Escherichia coli hflK (Modulator of FtsH protease HflK) [P0ABC7]

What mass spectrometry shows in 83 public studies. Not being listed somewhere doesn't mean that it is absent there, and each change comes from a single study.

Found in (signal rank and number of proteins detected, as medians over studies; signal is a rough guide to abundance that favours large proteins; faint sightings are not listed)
- cultured cells (Escherichia coli with Escherichia virus T7); rank 190 of 2700 (1 study)
- cultured cells (Escherichia coli with Piromyces finnis); rank 200 of 1600 (1 study)
- adhered cells; rank 210 of 1000 (1 study)
- cultured cells; rank 320 of 1600 (68 studies, middle half 250 to 450)
- biofilm; rank 380 of 2100 (2 studies, 230 to 530)
- cultured cells (Escherichia coli with Escherichia phage hildybeyeler); rank 410 of 2400 (1 study)
- bdelloplasts (Escherichia coli with Bdellovibrio bacteriovorus); rank 230 of 670 (1 study)
- cultured cells (Escherichia coli with Eggerthella lenta); rank 450 of 1300 (1 study)
- SNU-C5 cells (Homo sapiens with Escherichia coli); rank 4700 of 9100 (1 study)

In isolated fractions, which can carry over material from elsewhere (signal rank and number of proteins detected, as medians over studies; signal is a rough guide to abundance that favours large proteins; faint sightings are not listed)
- cultured cells, membrane vesicles, gradient fraction 4; rank 12 of 2000 (1 study)
- cultured cells, membrane vesicles, gradient fraction 5; rank 14 of 2000 (1 study)
- cultured cells, membrane vesicles, gradient fraction 6; rank 17 of 2000 (1 study)
- cultured cells, Tris/SDS-soluble fraction; rank 17 of 650 (1 study)
- cultured cells, membrane vesicles, gradient fraction 3; rank 27 of 1600 (1 study)
- cultured cells, membranes; rank 30 of 1600 (2 studies, 27 to 33)
- cultured cells, membrane vesicles, gradient fraction 7; rank 34 of 2000 (1 study)
- cultured cells, outer membrane; rank 25 of 400 (1 study)
- cultured cells, membrane vesicles, gradient fraction 8; rank 110 of 2000 (1 study)
- cultured cells, Tris/Triton X-100-soluble fraction; rank 77 of 820 (1 study)
- cultured cells, insoluble fraction; rank 130 of 1900 (3 studies, 120 to 140)
- cultured cells, inclusion bodies; rank 110 of 1100 (1 study)
- cultured cells, 50S ribosomal particles; rank 110 of 860 (1 study)
- cultured cells, 40S particles; rank 130 of 1000 (1 study)
- cultured cells, protein aggregates; rank 310 of 2400 (1 study)
- cultured cells, 30S ribosomal particles; rank 230 of 1000 (1 study)
- cultured cells, OOPS interphase; rank 270 of 1100 (1 study)
- cultured cells, 20S particles; rank 320 of 1100 (1 study)

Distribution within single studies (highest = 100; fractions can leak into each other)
- fractions of cultured cells: membrane vesicles, gradient fraction 4 100, membrane vesicles, gradient fraction 5 84, membrane vesicles, gradient fraction 3 77, membrane vesicles, gradient fraction 6 65, down to membrane vesicles 28
- fractions of cultured cells: Tris/SDS-soluble fraction 100, Tris/Triton X-100-soluble fraction 41, Tris-soluble fraction 1

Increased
- Escherichia coli MG1655 cells grown in LB | dnaKJ deletion vs wild type | 2.5-fold (n=2)
- Escherichia coli MG1655 cells grown in LB | dnaKJ and lon deletion vs wild type | 2.4-fold (n=2)
- Escherichia coli K-12 cells | editing-deficient IleRS vs wild-type IleRS, both with clpB deletion and valine added | 1.5-fold (n=4)
- Escherichia coli W3110 Δrha cells carrying a rhamnose-inducible expression vector, grown in LB | periplasmic hGH production (DsbA signal peptide) vs empty vector | 1.6-fold (n=3)
- Escherichia coli W3110 Δrha cells carrying a rhamnose-inducible expression vector, grown in LB | periplasmic hGH production (Hbp signal peptide) vs empty vector | 1.6-fold (n=3)
- Escherichia coli W3110 Δrha cells carrying a rhamnose-inducible expression vector, grown in LB | periplasmic hGH production (OmpA signal peptide) vs empty vector | 1.8-fold (n=3)
- Escherichia coli K-12 cells growing in LB | 90 min outgrowth vs stationary phase (0 min) | 1.9-fold (n=2)
- human SNU-C5 colorectal cancer cells | EPEC-1 infection (2 h) vs uninfected | 22-fold (n=2)
- human SNU-C5 colorectal cancer cells | EPEC-2 infection (2 h) vs uninfected | 16-fold (n=2)
- human SNU-C5 colorectal cancer cells | EPEC-1 TirAA infection (2 h) vs uninfected | 25-fold (n=2)

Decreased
- extraintestinal pathogenic Escherichia coli strain UTI89 grown in LB to mid-log phase | miaA deletion vs wild type | 3.1-fold (n=3)
- 40S particles from sucrose gradients of Escherichia coli K-12 cells vs 50S ribosomal particles from sucrose gradients of Escherichia coli K-12 cells | 40S particles vs 50S particles, both in rneΔMTS strain | 2.8-fold (n=4)
- Escherichia coli K-12 MG1655 cells grown in Gutnick minimal medium and nitrogen-starved for 24 h | hfq deletion vs wild type | 2.5-fold (n=3)
- soluble fraction of E. coli delta metC cells grown in minimal medium to stationary phase | Resc4 expression vs natural metC expression | 1.6-fold (n=3)

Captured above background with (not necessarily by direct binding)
- anti-FLAG pull-downs of peptidisc-reconstituted membrane proteome from Escherichia coli K-12 cells | PpiD-SPA pull-down vs control pull-down | 3.9-fold (n=6)
- anti-FLAG pull-downs of peptidisc-reconstituted membrane proteome from Escherichia coli K-12 cells | SecY-SPA pull-down vs control pull-down | 3.3-fold (n=3)

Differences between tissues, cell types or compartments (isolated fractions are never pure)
- Escherichia coli K-12 MG1655 cells grown in LB to early stationary phase | Tris/Triton X-100-soluble fraction vs Tris-soluble fraction | 330-fold higher (n=3)
- Escherichia coli K-12 MG1655 cells grown in LB to early stationary phase | Tris/SDS-soluble fraction vs Tris-soluble fraction | 470-fold higher (n=3)